Title: PG 18:1_22:6

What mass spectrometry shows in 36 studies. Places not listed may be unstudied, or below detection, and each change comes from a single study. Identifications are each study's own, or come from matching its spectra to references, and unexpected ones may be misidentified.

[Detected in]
  liver (Mus musculus)	7 studies
  left ventricle (Homo sapiens)	2 studies
  brain (Mus musculus)	2 studies
  feces (Mus musculus)	2 studies
  basal ganglia (Mus musculus)	2 studies
  cerebellum (Mus musculus)	2 studies
  cerebral cortex (Mus musculus)	2 studies
  hippocampus (Mus musculus)	2 studies
  hypothalamus (Mus musculus)	2 studies
  medulla (Mus musculus)	2 studies
  midbrain (Mus musculus)	2 studies
  olfactory bulb (Mus musculus)	2 studies
  pons (Mus musculus)	2 studies
  thalamus (Mus musculus)	2 studies
  skeletal muscle (Danio rerio)	1 study
  K562 cells (Homo sapiens)	1 study
  blood plasma (Homo sapiens)	1 study
  A375 cells (Homo sapiens)	1 study
  A549 cells (Homo sapiens)	1 study
  A549 cells (Homo sapiens with Rickettsia parkeri)	1 study
  hippocampus (Homo sapiens)	1 study
  HCT116 spheroids (Homo sapiens)	1 study
  HT-29 spheroids (Homo sapiens)	1 study
  aortic valve (Homo sapiens)	1 study
  PANC-1 cells (Homo sapiens)	1 study
  Hep3B cells (Homo sapiens)	1 study
  RCC4 cells (Homo sapiens)	1 study
  MCF10A cells (Homo sapiens)	1 study
  C2C12 cells (Mus musculus)	1 study
  adrenal gland (Mus musculus)	1 study
  brown adipose tissue (Mus musculus)	1 study
  kidney (Mus musculus)	1 study
  skeletal muscle (Mus musculus)	1 study
  small intestine (Mus musculus)	1 study
  testis (Mus musculus)	1 study
  white adipose tissue (Mus musculus)	1 study
  retina (Mus musculus)	1 study
  ear skin (Mus musculus)	1 study
  lung airways (Mus musculus)	1 study
  lung (Mus musculus)	1 study
  lung (Mus musculus with Mycobacterium tuberculosis)	1 study
  adipose tissue (Mus musculus)	1 study
  heart (Mus musculus)	1 study
  liver tumor (Mus musculus)	1 study
  bone marrow-derived macrophages (Mus musculus)	1 study
  kidney (Rattus norvegicus)	1 study
  lung (Rattus norvegicus)	1 study
  liver (Rattus norvegicus)	1 study
  brown adipose tissue (Rattus norvegicus)	1 study
  optic tectum (Xenopus laevis)	1 study

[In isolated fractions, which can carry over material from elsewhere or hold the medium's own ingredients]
  SK-MEL-28 cells, extracellular vesicles (Homo sapiens)	1 study
  heart, mitochondria (Mus musculus)	1 study
  skeletal muscle, mitochondria (Mus musculus)	1 study

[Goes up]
  human A375 melanoma cells | ranolazine vs no ranolazine, in vemurafenib-resistant cells | 2.6x (n=4)
  tricuspid aortic valve tissue from female patients with fibro-calcific aortic valve disease | calcific vs mildly diseased section | 1.7x (n=6)
  bone marrow-derived macrophages from mice | LPS plus IFNγ vs untreated | 3.2x (n=4)
  cerebellum of male and female C57BL/6NCrl mice | 16 weeks vs 3 weeks old | 1.5x (n=16)
  human K562 cells | 1000 nM methotrexate (24 h) vs vehicle | 2x (n=10)
  liver of 8-10 week old male C57BL/6J mice | Fads2 knockout vs wild type | 3.3x (n=3)
  liver of adult male mice | chronic 10% CCl4 vs olive oil control | 1.7x (n=6)
  lung of adult female BALB/c mice | 12 weeks after Mycobacterium tuberculosis infection vs uninfected | 2x (n=5)
  microdissected lung airways of adult female BALB/c mice | house dust mite sensitization vs saline, filtered air | 1.8x (n=8)
  microdissected lung airways of adult male BALB/c mice | house dust mite sensitization vs saline, filtered air | 2.2x (n=8)
  testis of 8-10 week old male C57BL/6J mice | Fads2 knockout vs wild type | 2.4x (n=3)

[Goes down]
  human A375 melanoma cells | vemurafenib-resistant vs parental | 2.9x (n=4)
  human HCT 116 colorectal cancer spheroids | cerulenin (IC50, 48 h) vs control | 2x (n=5)
  liver of adult female C57BL/6J mice fed a high-fat diet | ethanol gavage vs saline gavage, both on a high-fat diet | 2.9x (n=7)